Canis lupus NPEPPS, Aminopeptidase

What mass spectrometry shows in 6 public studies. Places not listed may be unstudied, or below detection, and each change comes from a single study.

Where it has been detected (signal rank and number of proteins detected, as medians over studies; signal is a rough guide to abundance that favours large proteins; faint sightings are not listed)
- MDCK cells (Canis lupus familiaris with Influenza A virus)	#290 of 1300 (1 study)
- SI-6 cells (Canis lupus familiaris with Influenza A virus)	#330 of 1300 (1 study)
- mammary tumor	#470 of 2000 (1 study)
- endothelial colony-forming cells	#960 of 7200 (1 study)

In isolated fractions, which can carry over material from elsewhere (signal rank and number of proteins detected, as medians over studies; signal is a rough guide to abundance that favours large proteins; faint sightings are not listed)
- adipose-derived mesenchymal stem cells, culture medium	#120 of 770 (1 study)
- distal colon, mucus	#680 of 3600 (1 study)
- proximal colon, mucus	#650 of 3200 (1 study)
- ileum, mucus	#650 of 3100 (1 study)
- cecum, mucus	#620 of 2700 (1 study)
- duodenum, mucus	#820 of 3300 (1 study)
- jejunum, mucus	#850 of 3500 (1 study)

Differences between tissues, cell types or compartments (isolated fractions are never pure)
- pooled cerebrospinal fluid from dogs | SEC fraction 3 (EV-enriched) vs intact CSF | 9.4x higher (n=3)
- pooled cerebrospinal fluid from dogs | SEC fraction 3 vs SEC fraction 4 | 9.6x higher (n=3)